**At1g12230 – transaldolase, Arabidopsis thaliana [AT1G12230]**

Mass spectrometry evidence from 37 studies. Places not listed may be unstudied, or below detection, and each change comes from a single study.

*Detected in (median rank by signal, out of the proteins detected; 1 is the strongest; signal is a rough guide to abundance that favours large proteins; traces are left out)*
seedling: #840 of 3800 (13 studies, middle half 720 to 1100)
seedling (Arabidopsis thaliana with Actinacidiphila cocklensis): #690 of 2400 (1 study)
seed: #1300 of 7800 (1 study)
seedling (Arabidopsis thaliana with Actinacidiphila bryophytorum): #730 of 2400 (1 study)
whole plant: #1000 of 4600 (5 studies, 570 to 1600)
root: #1300 of 6600 (3 studies, 1000 to 1500)
leaf: #900 of 2700 (10 studies, middle half 720 to 1200)
rosette: #860 of 2000 (2 studies, 800 to 910)
shoot: #1500 of 5000 (2 studies, 1400 to 1500)
dry seed: #1200 of 2800 (1 study)
leaf epidermis: #1800 of 3700 (1 study)
leaf epidermis (Arabidopsis thaliana with Fusarium graminearum): #2100 of 3600 (1 study)

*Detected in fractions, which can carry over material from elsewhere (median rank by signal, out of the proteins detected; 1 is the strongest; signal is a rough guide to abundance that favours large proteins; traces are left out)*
seed, monosomes: #750 of 6300 (1 study)
cultured cells, clathrin-coated vesicles: #680 of 3400 (1 study)
seed, polysomes: #1300 of 5300 (1 study)

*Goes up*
YFP-AFP2 overexpression vs Col-0 wild type, in dry seeds of Arabidopsis thaliana: 2.6-fold (n=3)
chs5 mutant vs Col-0 wild type, both mock-inoculated, in axenic Arabidopsis thaliana seedlings grown in vitro for 24 days: 1.7-fold (n=3)

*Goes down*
rof1 rof2 double mutant vs wild type, both at 22 °C, in rof1 rof2 double mutant Arabidopsis thaliana seedlings vs wild-type Arabidopsis thaliana seedlings: 3-fold (n=3)
nitrogen starvation vs control with nitrogen, in atg7 knockout, in Arabidopsis thaliana plants: 1.6-fold (n=4)